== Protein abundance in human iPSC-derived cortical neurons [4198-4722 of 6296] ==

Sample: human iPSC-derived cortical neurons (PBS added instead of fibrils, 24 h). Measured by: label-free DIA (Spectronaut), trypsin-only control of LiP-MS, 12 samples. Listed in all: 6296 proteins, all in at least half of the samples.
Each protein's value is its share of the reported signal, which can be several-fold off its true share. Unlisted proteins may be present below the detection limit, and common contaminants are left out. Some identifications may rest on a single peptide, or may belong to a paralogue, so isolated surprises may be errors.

gene_name	description	abundance (ppm)
MRPS33	Small ribosomal subunit protein mS33	11
ALCAM	CD166 antigen	11
HABP4	Intracellular hyaluronan-binding protein 4	11
MBLAC2	Acyl-coenzyme A thioesterase MBLAC2	11
WFS1	Wolframin	11
VPS18	Vacuolar protein sorting-associated protein 18 homolog	11
TAX1BP1	Tax1-binding protein 1	11
STAM2	Signal transducing adapter molecule 2	11
WDR41	WD repeat-containing protein 41	11
HEATR3	HEAT repeat-containing protein 3	11
SRCAP	Helicase SRCAP	11
PLCH1	1-phosphatidylinositol 4,5-bisphosphate phosphodiesterase eta-1	11
GEMIN2	Gem-associated protein 2	11
LRRFIP2	Leucine-rich repeat flightless-interacting protein 2	11
PRCC	Proline-rich protein PRCC	11
PMM2	Phosphomannomutase 2	11
MIDEAS	Mitotic deacetylase-associated SANT domain protein	11
CADM2	Cell adhesion molecule 2	11
KANSL3	KAT8 regulatory NSL complex subunit 3	11
RBM45	RNA-binding protein 45	11
TLE5	TLE family member 5	11
CBLB	E3 ubiquitin-protein ligase CBL-B	11
EBF1	Transcription factor COE1	11
HELLS	Lymphoid-specific helicase	11
NKAPD1	Uncharacterized protein NKAPD1	11
NF1	Neurofibromin	11
GRB10	Growth factor receptor-bound protein 10	11
NQO2	Ribosyldihydronicotinamide dehydrogenase [quinone]	11
ADA	Adenosine deaminase	11
INTS9	Integrator complex subunit 9	11
FLCN	Folliculin	11
TMCC3	Transmembrane and coiled-coil domain protein 3	11
COL26A1	Collagen alpha-1(XXVI) chain	11
HEXIM1	Protein HEXIM1	11
PLSCR3	Phospholipid scramblase 3	11
SLC27A4	Long-chain fatty acid transport protein 4	11
PARN	Poly(A)-specific ribonuclease PARN	11
MRPL46	Large ribosomal subunit protein mL46	11
REPIN1	DNA-binding protein REPIN1	11
WDR75	WD repeat-containing protein 75	11
FAM118A	Protein FAM118A	11
SCRN3	Secernin-3	11
MYADM	Myeloid-associated differentiation marker	11
MCCC1	Methylcrotonoyl-CoA carboxylase subunit alpha, mitochondrial	11
ITM2B	Integral membrane protein 2B	11
ING5	Inhibitor of growth protein 5	11
CHAF1A	Chromatin assembly factor 1 subunit A	11
MRPL43	Large ribosomal subunit protein mL43	11
UTP14A	U3 small nucleolar RNA-associated protein 14 homolog A	11
MRPS18A	Large ribosomal subunit protein mL66	11
EP400	E1A-binding protein p400	11
TUBGCP4	Gamma-tubulin complex component 4	11
KIFAP3	Kinesin-associated protein 3	11
GKAP1	G kinase-anchoring protein 1	11
GLT8D1	Glycosyltransferase 8 domain-containing protein 1	11
INTS5	Integrator complex subunit 5	11
OXA1L	Mitochondrial inner membrane protein OXA1L	11
MTHFR	Methylenetetrahydrofolate reductase (NADPH)	11
BRCC3	Lys-63-specific deubiquitinase BRCC36	11
LZTS1	Leucine zipper putative tumor suppressor 1	11
ZBTB33	Transcriptional regulator Kaiso	11
ORC4	Origin recognition complex subunit 4	11
MRPS26	Small ribosomal subunit protein mS26	11
GNPAT	Dihydroxyacetone phosphate acyltransferase	11
TCF7/TCF7L1/TCF7L2/…	Transcription factor 7	11
ZBTB8OS	Protein archease	11
COL4A2	Collagen alpha-2(IV) chain	11
SMPD1	Sphingomyelin phosphodiesterase	11
SMPD3	Sphingomyelin phosphodiesterase 3	11
MZT1	Mitotic-spindle organizing protein 1	11
DICER1	Endoribonuclease Dicer	11
MPHOSPH6	M-phase phosphoprotein 6	11
MRPL10	Large ribosomal subunit protein uL10m	11
FSD1L	FSD1-like protein	11
ODR4	Protein odr-4 homolog	11
SAAL1	Protein SAAL1	11
ANKHD1	Ankyrin repeat and KH domain-containing protein 1	11
ANO8	Anoctamin-8	11
CSTF2T	Cleavage stimulation factor subunit 2 tau variant	11
RAPH1	Ras-associated and pleckstrin homology domains-containing protein 1	11
GNG8	Guanine nucleotide-binding protein G(I)/G(S)/G(O) subunit gamma-8	11
DMAC2L	ATP synthase subunit s, mitochondrial	11
CCDC25	Coiled-coil domain-containing protein 25	11
DPP9	Dipeptidyl peptidase 9	11
FUCA1	Tissue alpha-L-fucosidase	11
CLP1	Polyribonucleotide 5'-hydroxyl-kinase Clp1	11
GPR89A/GPR89B	Golgi pH regulator A	11
VPS53	Vacuolar protein sorting-associated protein 53 homolog	11
C18orf32	UPF0729 protein C18orf32	11
NME7	Nucleoside diphosphate kinase homolog 7	11
SNX9	Sorting nexin-9	11
RPAIN	RPA-interacting protein	11
VPS51	Vacuolar protein sorting-associated protein 51 homolog	11
NMT2	Glycylpeptide N-tetradecanoyltransferase 2	11
PDPK1	3-phosphoinositide-dependent protein kinase 1	11
CWF19L2	CWF19-like protein 2	11
SRSF12	Serine/arginine-rich splicing factor 12	11
ABHD12	Lysophosphatidylserine lipase ABHD12	11
DHRS11	Dehydrogenase/reductase SDR family member 11	11
ENPP4	Bis(5'-adenosyl)-triphosphatase ENPP4	11
PTP4A2	Protein tyrosine phosphatase type IVA 2	11
ATCAY	Caytaxin	11
JTB	Protein JTB	11
CTSL	Procathepsin L	11
UBAC2	Ubiquitin-associated domain-containing protein 2	11
RIMOC1	RAB7A-interacting MON1-CCZ1 complex subunit 1	11
GOLM1	Golgi membrane protein 1	11
SCFD2	Sec1 family domain-containing protein 2	11
SENP8	Sentrin-specific protease 8	11
NPM3	Nucleoplasmin-3	11
KATNB1	Katanin p80 WD40 repeat-containing subunit B1	11
PURA	Transcriptional activator protein Pur-alpha	11
ANXA3	Annexin A3	11
BCKDK	Branched-chain alpha-ketoacid dehydrogenase kinase	11
MARK2	Serine/threonine-protein kinase MARK2	11
NDC1	Nucleoporin NDC1	11
CLUH	Clustered mitochondria protein homolog	11
WDR46	WD repeat-containing protein 46	11
TMBIM6	Bax inhibitor 1	11
PIK3C2B	Phosphatidylinositol 4-phosphate 3-kinase C2 domain-containing subunit beta	11
TFAP2B	Transcription factor AP-2-beta	11
UTP15	U3 small nucleolar RNA-associated protein 15 homolog	11
SHTN1	Shootin-1	11
FXN	Frataxin, mitochondrial	11
ARHGEF10L	Rho guanine nucleotide exchange factor 10-like protein	11
MFAP2	Microfibrillar-associated protein 2	11
FRMD4A	FERM domain-containing protein 4A	11
GLA	Alpha-galactosidase A	11
NCAPD3	Condensin-2 complex subunit D3	11
PLEKHG2	Pleckstrin homology domain-containing family G member 2	11
CC2D1A	Coiled-coil and C2 domain-containing protein 1A	10
NRBP2	Nuclear receptor-binding protein 2	10
TIMM8A	Mitochondrial import inner membrane translocase subunit Tim8 A	10
MAP4K3	Mitogen-activated protein kinase kinase kinase kinase 3	10
C1orf174	UPF0688 protein C1orf174	10
LINGO1	Leucine-rich repeat and immunoglobulin-like domain-containing nogo receptor-interacting protein 1	10
SLC67A1	Solute carrier family 67 member A1	10
RAPGEF2	Rap guanine nucleotide exchange factor 2	10
QRICH1	Transcriptional regulator QRICH1	10
TPMT	Thiopurine S-methyltransferase	10
NPAS3	Neuronal PAS domain-containing protein 3	10
PHF1	PHD finger protein 1	10
CWC27	Spliceosome-associated protein CWC27 homolog	10
KHDRBS2	KH domain-containing, RNA-binding, signal transduction-associated protein 2	10
MAPK14	Mitogen-activated protein kinase 14	10
CBFA2T2	Protein CBFA2T2	10
ZFAND1	AN1-type zinc finger protein 1	10
ACSF2	Medium-chain acyl-CoA ligase ACSF2, mitochondrial	10
PEX5	Peroxisomal targeting signal 1 receptor	10
CD151	CD151 antigen	10
GINS2	DNA replication complex GINS protein PSF2	10
RACGAP1	Rac GTPase-activating protein 1	10
NSUN5	28S rRNA (cytosine-C(5))-methyltransferase	10
WNT5A	Protein Wnt-5a	10
STX4	Syntaxin-4	10
HID1	Protein HID1	10
FBLL1	RNA 2'-O-methyltransferase FBLL1	10
NDRG4	Protein NDRG4	10
ASS1	Argininosuccinate synthase	10
GGA1	ADP-ribosylation factor-binding protein GGA1	10
BIN1	Myc box-dependent-interacting protein 1	10
TSEN34	tRNA-splicing endonuclease subunit Sen34	10
DECR2	Peroxisomal 2,4-dienoyl-CoA reductase [(3E)-enoyl-CoA-producing]	10
IGF1R	Insulin-like growth factor 1 receptor	10
TUT4	Terminal uridylyltransferase 4	10
LRBA	Lipopolysaccharide-responsive and beige-like anchor protein	10
HAUS2	HAUS augmin-like complex subunit 2	10
RDH13	Retinol dehydrogenase 13	10
NDN	Necdin	10
DYNC2H1	Cytoplasmic dynein 2 heavy chain 1	10
CCNL1	Cyclin-L1	10
TCF25	Ribosome quality control complex subunit TCF25	10
XPO4	Exportin-4	10
EPDR1	Mammalian ependymin-related protein 1	10
PPOX	Protoporphyrinogen oxidase	10
PHLDB1	Pleckstrin homology-like domain family B member 1	10
MPC2	Mitochondrial pyruvate carrier 2	10
PIAS2	E3 SUMO-protein ligase PIAS2	10
DIS3L2	DIS3-like exonuclease 2	10
REEP3	Receptor expression-enhancing protein 3	10
SUPV3L1	ATP-dependent RNA helicase SUPV3L1, mitochondrial	10
MRPS6	Small ribosomal subunit protein bS6m	10
XRCC4	DNA repair protein XRCC4	10
SYNGAP1	Ras/Rap GTPase-activating protein SynGAP	10
RIOX1	Ribosomal oxygenase 1	10
SCRN2	Secernin-2	10
GNL3L	Guanine nucleotide-binding protein-like 3-like protein	10
PPP1R1A	Protein phosphatase 1 regulatory subunit 1A	10
DOHH	Deoxyhypusine hydroxylase	10
MTCL1	Microtubule cross-linking factor 1	10
PCDHGB7	Protocadherin gamma-B7	10
POM121C	Nuclear envelope pore membrane protein POM 121C	10
PLGRKT	Plasminogen receptor (KT)	10
NUDT9	ADP-ribose pyrophosphatase, mitochondrial	10
KDM1B	Lysine-specific histone demethylase 2	10
CPLX2	Complexin-2	10
PIGO	GPI ethanolamine phosphate transferase 3, catalytic subunit	10
GMDS	GDP-mannose 4,6 dehydratase	10
LRP8	Low-density lipoprotein receptor-related protein 8	10
MMTAG2	Multiple myeloma tumor-associated protein 2	10
EXD2	Exonuclease 3'-5' domain-containing protein 2	10
TBCEL	Tubulin-specific chaperone cofactor E-like protein	10
HAUS5	HAUS augmin-like complex subunit 5	10
OXR1	Oxidation resistance protein 1	10
GPR107	Protein GPR107	10
C1orf122	Uncharacterized protein C1orf122	10
MRPS17	Small ribosomal subunit protein uS17m	10
TRMU	Mitochondrial tRNA-specific 2-thiouridylase 1	10
TRIM27	Zinc finger protein RFP	10
LMCD1	LIM and cysteine-rich domains protein 1	10
TUT1	Speckle targeted PIP5K1A-regulated poly(A) polymerase	10
B3GLCT	Beta-1,3-glucosyltransferase	10
LIN28A	Protein lin-28 homolog A	10
GGPS1	Geranylgeranyl pyrophosphate synthase	10
TACC2	Transforming acidic coiled-coil-containing protein 2	10
NFU1	NFU1 iron-sulfur cluster scaffold homolog, mitochondrial	10
MRPL32	Large ribosomal subunit protein bL32m	10
ATP6AP1	V-type proton ATPase subunit S1	10
WDTC1	WD and tetratricopeptide repeats protein 1	10
UBE2F	NEDD8-conjugating enzyme UBE2F	10
GPCPD1	Glycerophosphocholine phosphodiesterase GPCPD1	9.9
ALAD	Delta-aminolevulinic acid dehydratase	9.9
PPP1R2	Protein phosphatase inhibitor 2	9.9
MON1B	Vacuolar fusion protein MON1 homolog B	9.9
ATAD2B	ATPase family AAA domain-containing protein 2B	9.9
MRPL34	Large ribosomal subunit protein bL34m	9.9
FHL3	Four and a half LIM domains protein 3	9.9
C5orf24	UPF0461 protein C5orf24	9.9
PPP4R1	Serine/threonine-protein phosphatase 4 regulatory subunit 1	9.9
HPCAL4	Hippocalcin-like protein 4	9.9
MED13L	Mediator of RNA polymerase II transcription subunit 13-like	9.9
SPOUT1	28S rRNA (uridine-N(3))-methyltransferase	9.9
FMN2	Formin-2	9.9
ZNF330	Zinc finger protein 330	9.9
HECTD3	E3 ubiquitin-protein ligase HECTD3	9.9
AUP1	Lipid droplet-regulating VLDL assembly factor AUP1	9.9
SLC1A4	Neutral amino acid transporter A	9.9
IKBKG	NF-kappa-B essential modulator	9.9
HMCES	Abasic site processing protein HMCES	9.9
MTURN	Maturin	9.9
HLTF	Helicase-like transcription factor	9.9
PGGT1B	Geranylgeranyl transferase type-1 subunit beta	9.9
DNAJB2	DnaJ homolog subfamily B member 2	9.8
L3HYPDH	Trans-3-hydroxy-L-proline dehydratase	9.8
BORCS7	BLOC-1-related complex subunit 7	9.8
RTF2	Replication termination factor 2	9.8
ENDOD1	Endonuclease domain-containing 1 protein	9.8
SNX15	Sorting nexin-15	9.8
CUX1	Protein CASP	9.8
LTN1	E3 ubiquitin-protein ligase listerin	9.8
CENPB	Major centromere autoantigen B	9.8
DNTTIP2	Deoxynucleotidyltransferase terminal-interacting protein 2	9.8
CBARP	Voltage-dependent calcium channel beta subunit-associated regulatory protein	9.8
WRAP53	Telomerase Cajal body protein 1	9.8
DUS3L	tRNA-dihydrouridine(47) synthase [NAD(P)(+)]-like	9.8
BLOC1S1	Biogenesis of lysosome-related organelles complex 1 subunit 1	9.8
NLE1	Notchless protein homolog 1	9.8
NOL6	Nucleolar protein 6	9.8
UQCC1	Ubiquinol-cytochrome c reductase complex assembly factor 1	9.8
ATF2	Cyclic AMP-dependent transcription factor ATF-2	9.8
NFIA	Nuclear factor 1 A-type	9.7
PUM2	Pumilio homolog 2	9.7
WNT7B	Protein Wnt-7b	9.7
HDAC1	Histone deacetylase 1	9.7
RBM34	RNA-binding protein 34	9.7
OPCML	Opioid-binding protein/cell adhesion molecule	9.7
ALG5	Dolichyl-phosphate beta-glucosyltransferase	9.7
GIGYF2	GRB10-interacting GYF protein 2	9.7
BTAF1	TATA-binding protein-associated factor 172	9.7
TDRKH	Tudor and KH domain-containing protein	9.7
ATPAF2	ATP synthase mitochondrial F1 complex assembly factor 2	9.7
EPPK1	Epiplakin	9.7
FBXO7	F-box only protein 7	9.7
CRLF3	Cytokine receptor-like factor 3	9.7
ITGA7	Integrin alpha-7	9.7
KIAA1143	Uncharacterized protein KIAA1143	9.7
ARID3B	AT-rich interactive domain-containing protein 3B	9.7
SEMA5B	Semaphorin-5B	9.7
DDX56	Probable ATP-dependent RNA helicase DDX56	9.7
IFT140	Intraflagellar transport protein 140 homolog	9.6
MED18	Mediator of RNA polymerase II transcription subunit 18	9.6
MAP2K3	Dual specificity mitogen-activated protein kinase kinase 3	9.6
AS3MT	Arsenite methyltransferase	9.6
TRIOBP	TRIO and F-actin-binding protein	9.6
PNPO	Pyridoxine-5'-phosphate oxidase	9.6
MED14	Mediator of RNA polymerase II transcription subunit 14	9.6
ZFAND2B	AN1-type zinc finger protein 2B	9.6
ICMT	Protein-S-isoprenylcysteine O-methyltransferase	9.6
TRAPPC2L	Trafficking protein particle complex subunit 2-like protein	9.6
ITFG1	T-cell immunomodulatory protein	9.6
CDKN2D	Cyclin-dependent kinase 4 inhibitor D	9.6
GRAMD1A	Protein Aster-A	9.6
DDX52	Probable ATP-dependent RNA helicase DDX52	9.6
TRAF6	TNF receptor-associated factor 6	9.6
ZNF629	Zinc finger protein 629	9.6
STX8	Syntaxin-8	9.6
AKTIP	AKT-interacting protein	9.6
TXNDC15	Thioredoxin domain-containing protein 15	9.6
RAD1	Cell cycle checkpoint protein RAD1	9.5
CDC16	Cell division cycle protein 16 homolog	9.5
SENP1	Sentrin-specific protease 1	9.5
CUL7	Cullin-7	9.5
MRPL16	Large ribosomal subunit protein uL16m	9.5
IDH3B	Isocitrate dehydrogenase [NAD] subunit beta, mitochondrial	9.5
PLA2G15	Lysosomal phospholipase A and acyltransferase	9.5
NISCH	Nischarin	9.5
SNRNP27	U4/U6.U5 small nuclear ribonucleoprotein 27 kDa protein	9.5
HLA-B	HLA class I histocompatibility antigen, B alpha chain	9.5
COG2	Conserved oligomeric Golgi complex subunit 2	9.5
MRPS21	Small ribosomal subunit protein bS21m	9.5
ERC1	ELKS/Rab6-interacting/CAST family member 1	9.5
PFKFB2	6-phosphofructo-2-kinase/fructose-2,6-bisphosphatase 2	9.5
CLCN3	H(+)/Cl(-) exchange transporter 3	9.5
LIPA	Lysosomal acid lipase/cholesteryl ester hydrolase	9.4
POGLUT3	Protein O-glucosyltransferase 3	9.4
TMUB1	Transmembrane and ubiquitin-like domain-containing protein 1	9.4
RINT1	RAD50-interacting protein 1	9.4
MED11	Mediator of RNA polymerase II transcription subunit 11	9.4
NAV1	Neuron navigator 1	9.4
MPHOSPH8	M-phase phosphoprotein 8	9.4
TATDN3	Deoxyribonuclease TATDN3	9.4
SETMAR	Histone-lysine N-methyltransferase SETMAR	9.4
AHDC1	Transcription factor Gibbin	9.4
CPT1C	Palmitoyl thioesterase CPT1C	9.4
FBXL20	F-box/LRR-repeat protein 20	9.4
VPS37C	Vacuolar protein sorting-associated protein 37C	9.4
TAF6L	TAF6-like RNA polymerase II p300/CBP-associated factor-associated factor 65 kDa subunit 6L	9.4
ERMP1	Endoplasmic reticulum metallopeptidase 1	9.4
TMEM115	Transmembrane protein 115	9.4
CNTNAP1	Contactin-associated protein 1	9.4
SLC9A6	Sodium/hydrogen exchanger 6	9.4
KIF2C	Kinesin-like protein KIF2C	9.4
DHRS4	Dehydrogenase/reductase SDR family member 4	9.4
COIL	Coilin	9.4
BRAF	Serine/threonine-protein kinase B-raf	9.4
TRAPPC6B	Trafficking protein particle complex subunit 6B	9.4
KDELR1	ER lumen protein-retaining receptor 1	9.4
MAPK7	Mitogen-activated protein kinase 7	9.4
EXOG	Nuclease EXOG, mitochondrial	9.4
PDRG1	p53 and DNA damage-regulated protein 1	9.4
TRIP10	Cdc42-interacting protein 4	9.3
HECTD1	E3 ubiquitin-protein ligase HECTD1	9.3
SYVN1	E3 ubiquitin-protein ligase synoviolin	9.3
CHKA	Choline kinase alpha	9.3
PARD3	Partitioning defective 3 homolog	9.3
TGOLN2	Trans-Golgi network integral membrane protein 2	9.3
TMEM87A	Transmembrane protein 87A	9.3
WDR73	Integrator complex assembly factor WDR73	9.3
MRPS15	Small ribosomal subunit protein uS15m	9.3
BCAP29	B-cell receptor-associated protein 29	9.3
MRPL28	Large ribosomal subunit protein bL28m	9.3
AMZ2	Archaemetzincin-2	9.3
TMEM63B	Mechanosensitive cation channel TMEM63B	9.3
BRMS1L	Breast cancer metastasis-suppressor 1-like protein	9.3
CHMP2B	Charged multivesicular body protein 2b	9.3
COL18A1	Collagen alpha-1(XVIII) chain	9.3
MRPS12	Small ribosomal subunit protein uS12m	9.3
CASP7	Caspase-7	9.2
MFN1	Mitofusin-1	9.2
TACC3	Transforming acidic coiled-coil-containing protein 3	9.2
WASF3	Actin-binding protein WASF3	9.2
ITGB8	Integrin beta-8	9.2
STX16	Syntaxin-16	9.2
ZNF423	Zinc finger protein 423	9.2
CDH6	Cadherin-6	9.2
LENG8	Leukocyte receptor cluster member 8	9.2
SYT11	Synaptotagmin-11	9.2
CHN1	N-chimaerin	9.2
GET1	Guided entry of tail-anchored proteins factor 1	9.2
GUF1	Translation factor GUF1, mitochondrial	9.2
MLLT1	Protein ENL	9.2
PDK4	[Pyruvate dehydrogenase (acetyl-transferring)] kinase isozyme 4, mitochondrial	9.2
MRPL44	Large ribosomal subunit protein mL44	9.2
RAD54L2	Helicase ARIP4	9.2
UBAP2	Ubiquitin-associated protein 2	9.2
PTGFRN	Prostaglandin F2 receptor negative regulator	9.1
NDUFAF4	NADH dehydrogenase [ubiquinone] 1 alpha subcomplex assembly factor 4	9.1
COMMD8	COMM domain-containing protein 8	9.1
SLC5A6	Sodium-dependent multivitamin transporter	9.1
SHROOM2	Protein Shroom2	9.1
RBM27	RNA-binding protein 27	9.1
KLF12	Krueppel-like factor 12	9.1
BRD8	Bromodomain-containing protein 8	9.1
TBP	TATA-box-binding protein	9.1
MED27	Mediator of RNA polymerase II transcription subunit 27	9.1
RAB33B	Ras-related protein Rab-33B	9.1
PKN1	Serine/threonine-protein kinase N1	9.1
HEATR6	HEAT repeat-containing protein 6	9.1
KLHL14	Kelch-like protein 14	9.1
CLN6	Ceroid-lipofuscinosis neuronal protein 6	9.1
AVL9	Late secretory pathway protein AVL9 homolog	9.1
ZNF451	E3 SUMO-protein ligase ZNF451	9.1
ZNF687	Zinc finger protein 687	9.1
SYNRG	Synergin gamma	9.1
PXMP2	Peroxisomal membrane protein 2	9
ARID1B	AT-rich interactive domain-containing protein 1B	9
SLC1A2	Excitatory amino acid transporter 2	9
LCMT2	tRNA wybutosine-synthesizing protein 4	9
PRKAB1	5'-AMP-activated protein kinase subunit beta-1	9
PITRM1	Presequence protease, mitochondrial	9
NSL1	Kinetochore-associated protein NSL1 homolog	9
UBE4B	Ubiquitin conjugation factor E4 B	9
SMYD3	Histone-lysine N-methyltransferase SMYD3	9
SLC25A25	Mitochondrial adenyl nucleotide antiporter SLC25A25	9
POLR3D	DNA-directed RNA polymerase III subunit RPC4	9
SARAF	Store-operated calcium entry-associated regulatory factor	9
RGMB	Repulsive guidance molecule B	9
SLC7A5	Large neutral amino acids transporter small subunit 1	9
CYHR1		9
PTPRO	Receptor-type tyrosine-protein phosphatase O	9
SVBP	Small vasohibin-binding protein	9
PDE2A	cGMP-dependent 3',5'-cyclic phosphodiesterase	8.9
PAM	Peptidyl-glycine alpha-amidating monooxygenase	8.9
ORC3	Origin recognition complex subunit 3	8.9
UXT	Protein UXT	8.9
COMMD6	COMM domain-containing protein 6	8.9
ZBTB21	Zinc finger and BTB domain-containing protein 21	8.9
ARHGEF12	Rho guanine nucleotide exchange factor 12	8.9
DCAF1	DDB1- and CUL4-associated factor 1	8.9
SYAP1	Synapse-associated protein 1	8.9
TARBP2	RISC-loading complex subunit TARBP2	8.9
LRCH2	Leucine-rich repeat and calponin homology domain-containing protein 2	8.9
ARFGEF2	Brefeldin A-inhibited guanine nucleotide-exchange protein 2	8.9
PDPN	Podoplanin	8.9
FANCI	Fanconi anemia group I protein	8.9
FSTL1	Follistatin-related protein 1	8.9
MTARC2	Mitochondrial amidoxime reducing component 2	8.9
IFT81	Intraflagellar transport protein 81 homolog	8.9
WDR45B	WD repeat domain phosphoinositide-interacting protein 3	8.9
SYNJ1	Synaptojanin-1	8.9
SPG21	Maspardin	8.8
PRRC2B	Protein PRRC2B	8.8
SLC12A7	Solute carrier family 12 member 7	8.8
EARS2	Nondiscriminating glutamyl-tRNA synthetase EARS2, mitochondrial	8.8
PRODH	Proline dehydrogenase 1, mitochondrial	8.8
MRPL20	Large ribosomal subunit protein bL20m	8.8
KNOP1	Lysine-rich nucleolar protein 1	8.8
MSL1	Male-specific lethal 1 homolog	8.8
ANTXR1	Anthrax toxin receptor 1	8.8
CERS4	Ceramide synthase 4	8.8
CDC23	Cell division cycle protein 23 homolog	8.8
CCNY	Cyclin-Y	8.7
TMEM120A	Transmembrane protein 120A	8.7
FUCA2	Plasma alpha-L-fucosidase	8.7
RANBP9	Ran-binding protein 9	8.7
GDE1	Glycerophosphodiester phosphodiesterase 1	8.7
EPS8	Epidermal growth factor receptor kinase substrate 8	8.7
KDM2A	Lysine-specific demethylase 2A	8.7
TMED8	Protein TMED8	8.7
Mgu	Uroporphyrinogen-III synthase	8.7
ANAPC7	Anaphase-promoting complex subunit 7	8.7
MTX3	Metaxin-3	8.7
PLEKHA5	Pleckstrin homology domain-containing family A member 5	8.7
PNISR	Arginine/serine-rich protein PNISR	8.7
ATN1	Atrophin-1	8.6
SLITRK1	SLIT and NTRK-like protein 1	8.6
UTP6	U3 small nucleolar RNA-associated protein 6 homolog	8.6
RPUSD2	Pseudouridylate synthase RPUSD2	8.6
UBE2B	Ubiquitin-conjugating enzyme E2 B	8.6
NVL	Nuclear valosin-containing protein-like	8.6
NOL7	U3 small nucleolar RNA-associated protein NOL7	8.6
HSD17B11	Estradiol 17-beta-dehydrogenase 11	8.6
TLK2	Serine/threonine-protein kinase tousled-like 2	8.6
LRIG1	Leucine-rich repeats and immunoglobulin-like domains protein 1	8.6
POU2F2	POU domain, class 2, transcription factor 2	8.6
PRKCA	Protein kinase C alpha type	8.6
RABEPK	Rab9 effector protein with kelch motifs	8.6
ANKS1A	Ankyrin repeat and SAM domain-containing protein 1A	8.6
TAMM41	Phosphatidate cytidylyltransferase, mitochondrial	8.5
VKORC1	Vitamin K epoxide reductase complex subunit 1	8.5
INTS10	Integrator complex subunit 10	8.5
PCK2	Phosphoenolpyruvate carboxykinase [GTP], mitochondrial	8.5
DPY19L1	Protein C-mannosyl-transferase DPY19L1	8.5
KDM2B	Lysine-specific demethylase 2B	8.5
PHF3	PHD finger protein 3	8.5
SNAP47	Synaptosomal-associated protein 47	8.5
ARID4B	AT-rich interactive domain-containing protein 4B	8.5
ATP2A3	Sarcoplasmic/endoplasmic reticulum calcium ATPase 3	8.5
TOMM6	Mitochondrial import receptor subunit TOM6 homolog	8.5
WAC	WW domain-containing adapter protein with coiled-coil	8.5
FKBP15	FK506-binding protein 15	8.5
DDX49	Probable ATP-dependent RNA helicase DDX49	8.5
PUS1	Pseudouridylate synthase 1 homolog	8.5
NGDN	Neuroguidin	8.5
CDH4	Cadherin-4	8.5
SAT2	Thialysine N-epsilon-acetyltransferase	8.5
TBC1D10B	TBC1 domain family member 10B	8.5
GLS	Glutaminase kidney isoform, mitochondrial	8.4
ASF1B	Histone chaperone ASF1B	8.4
EVL	Ena/VASP-like protein	8.4
VPS8	Vacuolar protein sorting-associated protein 8 homolog	8.4
EPHA4	Ephrin type-A receptor 4	8.4
PDZD11	PDZ domain-containing protein 11	8.4
ZER1	Protein zer-1 homolog	8.4
ZKSCAN1	Zinc finger protein with KRAB and SCAN domains 1	8.4
TRMT2A	tRNA (uracil-5-)-methyltransferase homolog A	8.4
SDAD1	Protein SDA1 homolog	8.4
SS18L1	Calcium-responsive transactivator	8.4
PIK3R4	Phosphoinositide 3-kinase regulatory subunit 4	8.4
LYRM2	LYR motif-containing protein 2	8.4
PATL1	Protein PAT1 homolog 1	8.4
INPP5F	Phosphatidylinositide phosphatase SAC2	8.4
FAM91A1	Protein FAM91A1	8.4
MFN2	Mitofusin-2	8.4
RMI2	RecQ-mediated genome instability protein 2	8.3
GPD1L	Glycerol-3-phosphate dehydrogenase 1-like protein	8.3
RAB32	Ras-related protein Rab-32	8.3
ZNF48	Zinc finger protein 48	8.3
ARMC6	Armadillo repeat-containing protein 6	8.3
SMIM13	Small integral membrane protein 13	8.3
MAD2L1BP	MAD2L1-binding protein	8.3
ACOT2/ACOT1	Acyl-coenzyme A thioesterase 2, mitochondrial	8.3
ARFIP2	Arfaptin-2	8.3
TMEM163	Transmembrane protein 163	8.3
PKN2	Serine/threonine-protein kinase N2	8.3
DHRS13	Dehydrogenase/reductase SDR family member 13	8.3
FBXW9	F-box/WD repeat-containing protein 9	8.3
PYCR3	Pyrroline-5-carboxylate reductase 3	8.3
MED23	Mediator of RNA polymerase II transcription subunit 23	8.3
ING4	Inhibitor of growth protein 4	8.3
OSBPL1A	Oxysterol-binding protein-related protein 1	8.2
ZNF609	Zinc finger protein 609	8.2
F11R	Junctional adhesion molecule A	8.2
SPPL2A	Signal peptide peptidase-like 2A	8.2
SNAP25	Synaptosomal-associated protein 25	8.2